## PADG_01426 MR_MLE domain-containing protein in Paracoccidioides brasiliensis [C1G3B0]

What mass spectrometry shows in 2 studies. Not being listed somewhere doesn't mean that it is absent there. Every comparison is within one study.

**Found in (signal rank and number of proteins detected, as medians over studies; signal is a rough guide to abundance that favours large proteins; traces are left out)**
• yeast cells [no. 570 of 1200 (1 study)]
• cultured cells [no. 820 of 1800 (1 study)]

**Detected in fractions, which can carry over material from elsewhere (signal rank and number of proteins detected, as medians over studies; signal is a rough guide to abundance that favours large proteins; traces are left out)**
• cultured cells, extracellular vesicles [no. 83 of 660 (1 study)]